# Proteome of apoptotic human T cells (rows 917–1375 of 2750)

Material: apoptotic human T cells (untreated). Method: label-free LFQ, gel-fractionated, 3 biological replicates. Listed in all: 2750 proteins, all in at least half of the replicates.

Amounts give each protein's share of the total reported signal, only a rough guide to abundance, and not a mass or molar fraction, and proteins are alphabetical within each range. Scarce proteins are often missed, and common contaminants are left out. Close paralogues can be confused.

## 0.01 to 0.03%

AARSD1
ABCD3
ABHD14B
ACAA1
ACO1
ACOX1
ACSF3
ACSL3
ACTL6A
ACYP1
ADAR
ADI1
ADISSP
ADSS2
AGL
AGPS
ALDH18A1
ALDH5A1
ANXA1
ANXA2/ANXA2P2
ANXA4
AP1G1
AP1S1
AP2B1
APEH
API5
APIP
APMAP
APOO
AQR
ARID1A
ARL1
ARL3
ARL6IP1
ARL8A
ARL8B
ARPC5L
ASNS
ASS1
ATAD3A
ATL3
ATP1A1
ATP1B3
ATP6V1A
ATP6V1B2
ATP6V1G1
ATXN10
ATXN2L
BAG2
BAG5
BCAS2
BCAT1
BDH2
BLVRB
BSG
BZW2
CAB39
CAPRIN1
CARS1
CASP3
CAT
CCDC25
CD3G
CDC5L
CELF2
CFAP20
CHD4
CHMP4B
CHRAC1
CIAPIN1
CISD2
CKAP5
CLIC4
CLPP
CNP
COASY
COPB1
COPE
COPG1
COPS2
COPS3
COPS5
COPS6
COPS7B
COX6A1
COX7A2
CRKL
CSK
CTBP1
CWF19L1
CZIB
DAZAP1
DBN1
DCTN1
DCTN3
DDRGK1
DDX17
DDX3X/DDX3Y
DDX42
DDX6
DERL1
DFFA
DHCR7
DHFR
DHPS
DIABLO
DLAT
DNAJC19
DNM2
DOCK2
DRAP1
DRG2
DYNLRB1
DYNLT1
EDF1
EFHD2
EFTUD2
EIF2S2
EIF2S3/EIF2S3B
EIF3D
EIF4A2
EIF5
ELAC2
ELMO1
EMC1
EMC6
EMD
ENOPH1
ERAP1
ERGIC1
ERO1A
ESYT1
ESYT2
ETF1
FAH
FAM50A
FAM98B
FANCI
FARSA
FAU
FDFT1
FKBP2
FKBP5
FLII
FN3KRP
FNBP1
FUS
FYB1
GALNT2
GART
GBP1
GDI1
GET3
GFM1
GFUS
GGCT
GLG1
GLS
GLUL
GMFB
GMPR2
GNAQ
GNB2
GNE
GNG2
GNG5
GNPNAT1
GOT1
GPS1
GRSF1
GSS
GSTK1
GSTM3
GTF2I
GUK1
H1-5
H2AC1/H2AX
HINT2
HLA-A
HLA-B
HMGCS1
HMOX2
HNRNPUL1
HPF1
HSD17B4
HSPA4L
HSPBP1
IARS2
IDE
IDI1
IFI16
IGF2R
ILKAP
IPO7
ISOC1
ITGA4
ITGB1
ITPA
JAGN1
KCNAB2
KDM1A
KPNA2
KPNA3
KTN1
LAGE3
LETM1
LIG1
LMAN1
LRPPRC
LSM12
LSS
LTA4H
LUC7L2
LYPLA2
M6PR
MAGT1
MANF
MAP1LC3B2/MAP1LC3B
MAP2K2
MAPK14
MARCKSL1
MARS1
MESD
MGMT
MGST3
MKI67
MPST
MRPL12
MT-ATP6
MTCH2
MTHFD1L
MTHFD2
MTX1
MYG1
MYL3/MYL1
NAA15
NADK2
NAMPT
NAPG
NCAPD2
NCAPG
NDUFA5
NDUFAF2
NDUFB11
NDUFS3
NHLRC2
NNT
NOMO2/NOMO3
NONO
NPEPPS
NRAS
NRDC
NSDHL
NSUN2
NTMT1
NTPCR
NUCB2
NUP205
NUP43
NUP50
NUP93
OARD1
OCIAD1
OGFOD1
OSGEP
OSTF1
PABPN1
PAK2
PAM16
PDCD6
PDE12
PDE6D
PDHA1
PDHB
PEPD
PFDN4
PGRMC1
PHPT1
PITPNA
PLCG1
PLIN3
PMPCA
PMPCB
PMVK
PNN
POLR2E
PPA2
PPAT
PPID
PPP1R12A
PPP1R14B
PPP1R7
PPP2R5D
PRDX4
PRIM1
PRKAR1A
PRRC1
PSIP1
PSMC3
PSMC4
PSMC6
PSMD5
PSMD8
PSMF1
PSMG2
PSMG3
PSPH
PTPN11
PTPN2
PTRH2
QDPR
RAB18
RAB21
RAB35
RAB5B
RAD23B
RALA
RALY
RANBP2
RANGAP1
RB1
RBM12
RBM3
RDH11
REPS1
RFC2
RFC5
RFK
RHEB
RIDA
RNASEH2C
RNF181
RNF213
RNF40
RNF5
RNPEP
ROCK1
ROCK2
RPE
RPL13
RPL13A
RPL14
RPL17
RPL18
RPL18A
RPL21
RPL24
RPL26
RPL3
RPL30
RPL36A
RPL37A
RPL4
RPL7A
RPL8
RPLP1
RPLP2
RPN2
RPRD1B
RRBP1
RRM2
RSU1
SACM1L
SAE1
SAFB
SASH3
SATB1
SCAMP2
SCAMP3
SCCPDH
SDF2L1
SEC13
SEC31A
SERPINB8
SF1
SFPQ
SFT2D2
SH3KBP1
SHMT1
SKIC8
SLC7A5
SMARCA4
SMARCC1
SMARCE1
SMC3
SMS
SNRNP70
SNRPA1
SNX12
SPC24
SPR
SRP54
SRSF6
SRSF9
SSR1
SSRP1
STAM
STOML2
SUCLG1
SUPT16H
SUPT4H1
SUPT6H
SURF4
SYNCRIP
SYNGR2
TBCD
TBL1XR1
TCEA1
TCERG1
TCOF1
TFAM
THOP1
TIA1
TIMM44
TIMM50
TMED3
TMED4
TMED5
TMED7
TMEM167A
TMEM256
TMOD3
TOR1AIP1
TP53RK
TPD52L2
TTC1
TTC9C
TUBA1C
UAP1
UBA2
UBA6
UBE2K
UBE2L6
UBE2M
UBE2S
UBLCP1
UBXN1
UFD1
UHRF1
UPF1
UQCRB
UQCRC2
USO1
USP11
USP5
USP7
VAMP3
VAMP7
VMA21
VPS25
VPS26B
VTA1
WBP2
WDR12
WDR5
WDR82
XPO5
XRN2
YKT6